# CRP – C-reactive protein, Homo sapiens [P02741]

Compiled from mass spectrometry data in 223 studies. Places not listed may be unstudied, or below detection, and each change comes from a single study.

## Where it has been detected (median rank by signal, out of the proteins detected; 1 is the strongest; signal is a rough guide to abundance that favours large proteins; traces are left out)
- bile	rank 24 of 2000 (2 studies, 18 to 31)
- drain fluid	rank 75 of 1500 (1 study)
- kidney perfusate	rank 47 of 310 (1 study)
- surgical drain fluid	rank 110 of 1700 (1 study)
- meninges	rank 140 of 2800 (2 studies, 120 to 170)
- blood plasma (Homo sapiens with Severe acute respiratory syndrome coronavirus 2)	rank 50 of 290 (1 study)
- vertebral bone marrow	rank 96 of 760 (1 study)
- dermal interstitial fluid	rank 140 of 1300 (1 study)
- thrombus	rank 190 of 2300 (1 study)
- mural thrombus	rank 180 of 1700 (1 study)
- dental calculus (microbial community with Homo sapiens)	rank 48 of 100 (1 study)
- femoral artery	rank 310 of 3600 (1 study)
- blood plasma	rank 110 of 370 (37 studies, middle half 55 to 220)
- outer annulus fibrosus	rank 230 of 1500 (1 study)
- seroma fluid	rank 87 of 210 (1 study)
- cerebrospinal fluid (Homo sapiens with Streptococcus pneumoniae)	rank 80 of 160 (1 study)
- carotid atherosclerotic plaque	rank 420 of 4400 (1 study)
- thoracic aorta	rank 550 of 6800 (1 study)
- trigeminal ganglion	rank 330 of 2300 (1 study)
- olfactory mucosa	rank 410 of 3300 (1 study)
- intervertebral disc (Homo sapiens with Mycobacterium tuberculosis)	rank 270 of 1400 (1 study)
- infrarenal aorta	rank 360 of 2300 (1 study)
- myocardium	rank 410 of 2800 (1 study)
- feces (microbial community with Homo sapiens)	rank 310 of 1600 (1 study)
- carotid artery	rank 130 of 280 (1 study)
- synovial fluid	rank 140 of 310 (3 studies, 88 to 150)
- hepatocytes	rank 620 of 5100 (3 studies, 600 to 3500)
- aortic valve	rank 550 of 3800 (1 study)
- sonicate fluid	rank 410 of 1900 (2 studies, 400 to 410)
- blood serum	rank 190 of 390 (18 studies, middle half 120 to 240)
- exhaled breath condensate	rank 170 of 270 (1 study)
- pleura	rank 790 of 5500 (1 study)
- aqueous humor	rank 430 of 1500 (2 studies, 360 to 500)
- right ventricle myocardium	rank 580 of 2600 (1 study)
- left ventricle myocardium	rank 610 of 2700 (1 study)
- visceral adipose tissue	rank 620 of 2500 (1 study)
- cerebrospinal fluid	rank 400 of 1000 (11 studies, middle half 300 to 710)
- feces	rank 320 of 610 (1 study)
- metastatic pancreatic ductal adenocarcinoma tumor	rank 1100 of 7000 (1 study)
- wound fluid	rank 430 of 750 (1 study)
- olfactory bulb	rank 930 of 3300 (1 study)
- ovary	rank 770 of 2300 (1 study)
- vitreous humor	rank 390 of 560 (1 study)
- intervertebral disc	rank 610 of 1400 (1 study)
- primary hepatocytes	rank 1300 of 5400 (2 studies, 570 to 2100)
- lymph node perfusate	rank 710 of 1500 (1 study)
- kidney cortex	rank 1300 of 4600 (2 studies, 1100 to 1500)
- liver spheroids	rank 1200 of 3700 (2 studies, 830 to 1600)
- liver	rank 1400 of 4800 (9 studies, middle half 430 to 2500)
- brainstem	rank 1300 of 4000 (1 study)
- mitral valve	rank 1200 of 3000 (1 study)
- skull	rank 1400 of 4200 (2 studies, 110 to 2800)
- urine	rank 1100 of 2100 (2 studies, 970 to 1100)
- blood	rank 1100 of 2200 (2 studies, 320 to 1900)
- metastatic tumor	rank 1100 of 2100 (1 study)
- bronchoalveolar lavage fluid	rank 940 of 1400 (4 studies, 250 to 3100)
- hepatocyte spheroids	rank 1600 of 3700 (1 study)
- exocrine pancreas	rank 2200 of 6700 (1 study)
- amniotic fluid	rank 1100 of 1700 (2 studies)
- ovarian carcinoma	rank 1900 of 4400 (1 study)
- frontal cortex	rank 2300 of 5500 (2 studies, 2200 to 2500)
- cerebellum	rank 1900 of 3700 (1 study)
- cerebral cortex	rank 2400 of 5500 (1 study)
- stratum corneum	rank 1900 of 3500 (1 study)
- pancreatic islets	rank 2700 of 6900 (1 study)
- bile duct	rank 2200 of 4600 (1 study)
- breast	rank 2800 of 7300 (1 study)
- liver metastasis	rank 2800 of 7000 (1 study)
- kidney	rank 2400 of 4500 (3 studies, 820 to 4300)
- pancreas	rank 2800 of 6200 (1 study)
- white matter	rank 3100 of 6900 (1 study)
- left ventricle	rank 2400 of 4300 (3 studies, 2000 to 2500)
- ovarian tumor	rank 3300 of 7300 (3 studies, 2400 to 3600)
- heart left ventricle	rank 2600 of 4300 (4 studies, 1300 to 3200)
- vertebra	rank 3000 of 5700 (1 study)
- lung tumor	rank 3300 of 6800 (2 studies, 3100 to 3500)
- colon	rank 3000 of 4800 (1 study)
- hippocampus	rank 2900 of 4200 (1 study)
- Huh7 cells	rank 4100 of 7400 (1 study)
- substantia nigra	rank 3500 of 5200 (1 study)
- lung	rank 4200 of 7300 (2 studies, 2700 to 5800)
- head and neck squamous cell carcinoma tumor	rank 4800 of 9200 (1 study)
- mobilized peripheral blood CD34+ cells	rank 5400 of 8300 (1 study)
- leukemic stem/progenitor cells	rank 5500 of 7800 (1 study)

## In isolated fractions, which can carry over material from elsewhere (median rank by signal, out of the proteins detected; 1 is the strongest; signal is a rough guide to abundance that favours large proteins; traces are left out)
- kidney machine perfusate, depleted of abundant proteins	rank 26 of 600 (1 study)
- blood plasma, extracellular vesicles	rank 98 of 1400 (4 studies, 46 to 150)
- blood plasma, depleted of abundant proteins	rank 92 of 660 (19 studies, middle half 71 to 130)
- blood plasma, depleted of abundant proteins (Homo sapiens with Salmonella enterica)	rank 68 of 350 (1 study)
- blood plasma, extracellular vesicles (Homo sapiens with Leishmania infantum)	rank 70 of 300 (1 study)
- ascites, depleted of abundant proteins	rank 94 of 420 (1 study)
- ascites, soluble fraction	rank 91 of 380 (1 study)
- ascites, extracellular vesicles	rank 240 of 2400 (2 studies, 68 to 410)
- cerebrospinal fluid, extracellular vesicles	rank 200 of 1300 (1 study)
- blood serum, depleted of abundant proteins	rank 150 of 680 (6 studies, 97 to 200)
- blood, depleted of abundant proteins	rank 200 of 710 (1 study)
- lung, soluble fraction	rank 410 of 2300 (1 study)
- cerebrospinal fluid, bead-enriched fraction	rank 410 of 1500 (1 study)
- angular gyrus, sarkosyl-insoluble fraction	rank 700 of 4000 (1 study)

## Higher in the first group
- term vs second trimester gestation [extracellular vesicles isolated from human amniotic fluid]: 5.9× (n=6)
- osteogenic induction for 14 days vs growth medium (day 0), mock control cells [human ASC/TERT1 adipose-derived mesenchymal stem cells carrying an empty vector]: quantified only in mock day 14 (n=3)
- burn injury vs healthy controls [plasma extracellular vesicles (microvesicles) from human donors]: quantified only in burn (n=3)
- acute-phase COVID-19 vs recovery phase [blood plasma proteins enriched on silica beads from COVID-19 patients]: 4.3× (n=16)
- COVID-19 pneumonia vs healthy donors [Top14 abundant-protein-depleted blood plasma from adult humans]: 32× (n=10)
- bacterial infection vs viral infection [blood plasma of children, depleted of 12 abundant proteins]: 9× (n=38)
- MIS-C acute stage vs febrile viral infection [blood plasma of children]: 28× (n=16)
- dilated cardiomyopathy vs healthy controls [blood plasma of adult humans depleted of 14 abundant proteins]: 3.5× (n=25)
- rare dermatological genetic disease patients vs control patients [blood plasma from adult human patients with a rare dermatological genetic disease vs blood plasma from adult human control patients]: 17× (n=5)
- wild-type toxigenic S. Typhi infection at diagnosis vs baseline before infection [immunodepleted blood plasma of adult volunteers in a typhoid challenge study]: 10× (n=10)
- toxin-negative S. Typhi infection at diagnosis vs baseline before infection [immunodepleted blood plasma of adult volunteers in a typhoid challenge study]: 19× (n=10)
- 1 day after vs before partial hepatectomy, patients with liver failure [extracellular vesicles pelleted from blood plasma of hepatocellular carcinoma patients undergoing partial hepatectomy]: 53× (n=3)
- 5 days after vs before partial hepatectomy, patients with liver failure [extracellular vesicles pelleted from blood plasma of hepatocellular carcinoma patients undergoing partial hepatectomy]: 58× (n=3)
- severe vs mild COVID-19 [extracellular vesicles isolated from human blood plasma]: 4.1× (n=8)
- pulmonary arterial hypertension vs healthy control [blood plasma from adult humans]: 4× (n=76)
- subacute spinal cord injury vs uninjured [blood plasma of adult humans]: 9.9× (n=15)
- COVID-19 patients vs healthy controls [high-abundance-protein-depleted serum from adult humans]: 2.3× (n=7)
- delivery vs third trimester of pregnancy [serum from mothers in a mother-infant cohort]: 18× (n=22)
- pancreatic ductal adenocarcinoma vs healthy control [serum of adults, discovery cohort]: 1.8× (n=60)
- first postoperative day vs before surgery [serum of patients undergoing elective major surgery]: 150× (n=20)
- sepsis vs healthy [serum from children, depleted of the 12 most abundant proteins]: 760× (n=8)
- activated TB vs controls [serum extracellular vesicles from healthy adult volunteers in a TB risk study]: 15× (n=16)
- prevalent TB vs controls [serum extracellular vesicles from healthy adult volunteers in a TB risk study]: 5.3× (n=16)
- prevalent tuberculosis vs controls [extracellular vesicles isolated from human serum]: 5.3× (n=16)
- tuberculosis at diagnosis vs controls [extracellular vesicles isolated from human serum]: 15× (n=16)
- tuberculosis at diagnosis vs the same cases at baseline [extracellular vesicles isolated from human serum]: 10× (n=16)
- ARDS vs healthy controls [serum from human adults]: 240× (n=5)
- ventilator-associated pneumonia vs healthy controls [serum from human adults]: 200× (n=4)
- subarachnoid hemorrhage vs control [cerebrospinal fluid from human patients]: 3× (n=4)
- toxic epidermal necrolysis vs healthy skin [pan-cytokeratin-positive keratinocytes laser-microdissected from FFPE skin biopsies of people]: quantified only in TEN (n=5)
- gefitinib-resistant HCC827/GR vs parental HCC827 [human HCC827 lung adenocarcinoma cells]: quantified only in GR resistant (n=3)
- Ngn2-induced neurons (18 days) vs hiPSCs [human hiPSC-derived Ngn2-induced neurons vs human hiPSCs]: quantified only in iN neurons (n=2)
- severe alcohol-related hepatitis vs alcohol-related cirrhosis [RIPA-soluble protein fraction of human liver tissue]: 2.9× (n=12)
- elderly vs young adults [platelet-rich plasma from healthy human volunteers, depleted of high-abundance proteins]: 42× (n=6)
- periprosthetic joint infection vs non-infectious arthroplasty failure [sonicate fluid from arthroplasty components removed at revision surgery from people]: 3.7× (n=24)
- CKD stage 3 vs healthy controls [urine of adult people]: 4.6× (n=6)
- recipients 4 weeks after transplantation vs donors before transplantation [urine of people in living kidney transplantation]: 2.4× (n=23)
- reconditioning with whole blood vs decellularized [tissue-engineered human veins]: 6.3× (n=15)
- osteoblastic vs osteolytic prostate cancer bone metastasis [decalcified lumbar vertebral cancellous bone from human cadavers]: 3× (n=14)

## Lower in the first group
- MIS-C fully recovered vs MIS-C acute stage [blood plasma of children]: 140× (n=8)
- 1 month after liposomal amphotericin B treatment vs active disease before treatment [plasma-derived extracellular vesicles from patients with visceral leishmaniasis]: 5× (n=3, technical repeats)
- 3 months after liposomal amphotericin B treatment vs active disease before treatment [plasma-derived extracellular vesicles from patients with visceral leishmaniasis]: 10× (n=3, technical repeats)
- 4 months after COVID-19 vs acute phase [serum from human adults depleted of abundant proteins]: 26× (n=16)
- 3 months postpartum vs third trimester of pregnancy [serum from mothers in a mother-infant cohort]: 4× (n=22)
- 78 weeks of antiviral treatment vs baseline [serum of patients with chronic hepatitis B]: 1.7× (n=103)
- triple-negative breast tumor vs matched adjacent non-tumor tissue [surgically resected breast tissue from patients with triple-negative breast cancer]: 3.5× (n=9)
- HFrEF without right ventricular dysfunction vs non-failing donor hearts [left ventricular myocardium of human hearts]: 9.5× (n=10)
- HFrEF with right ventricular dysfunction vs non-failing donor hearts [left ventricular myocardium of human hearts]: 21× (n=10)
- hepatocellular carcinoma vs intrahepatic cholangiocarcinoma on normal liver [fresh-frozen tumour tissue from patients with liver or bile duct cancers]: 7.2× (n=6)
- HFrEF without right ventricular dysfunction vs non-failing donor hearts [right ventricular myocardium of human hearts]: 10× (n=10)
- HFrEF with right ventricular dysfunction vs non-failing donor hearts [right ventricular myocardium of human hearts]: 16× (n=10)
- ELX/TEZ/IVA treatment vs baseline before treatment [sputum of people with cystic fibrosis]: 7.2× (n=23)

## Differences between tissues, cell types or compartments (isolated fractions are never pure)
- EV-rich SEC fraction vs bulk protein SEC fraction [Homo sapiens ascites]: 18× lower (n=12)
- extracellular vesicles vs input CSF [Homo sapiens cerebrospinal fluid]: 9.1× higher (n=2, technical repeats)
- hepatic stellate cells vs hepatocytes [Homo sapiens]: quantified only in Hepatocytes (n=3)
- liver sinusoidal endothelial cells vs hepatocytes [Homo sapiens]: quantified only in Hepatocytes (n=3)